Title: CALD1 (Caldesmon 1), Chlorocebus sabaeus [A0A0D9RA00]

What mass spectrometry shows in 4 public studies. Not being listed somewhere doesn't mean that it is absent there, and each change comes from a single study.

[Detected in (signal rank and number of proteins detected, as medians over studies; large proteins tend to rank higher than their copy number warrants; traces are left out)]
* Vero E6 cells | no. 590 of 5100 (2 studies, 460 to 710)
* Vero E6 cells (Chlorocebus sabaeus with Severe acute respiratory syndrome coronavirus 2) | no. 710 of 4400 (3 studies, 670 to 2000)
* COS-7 cells | no. 1100 of 7900 (1 study)